**LOC100273650 Putative carboxylesterase 8 in Zea mays**

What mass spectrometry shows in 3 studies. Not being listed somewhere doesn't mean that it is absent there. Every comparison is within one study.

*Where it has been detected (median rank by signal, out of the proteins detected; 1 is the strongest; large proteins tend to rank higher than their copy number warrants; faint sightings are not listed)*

* root	no. 870 of 1600 (2 studies, 620 to 1100)
* leaf	no. 940 of 1500 (1 study)

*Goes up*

* roots of maize seedlings (var. Dekalb 7815) grown in CaCl2 solution | Herbaspirillum seropedicae HRC54 inoculation vs uninoculated | 2.1-fold (n=3)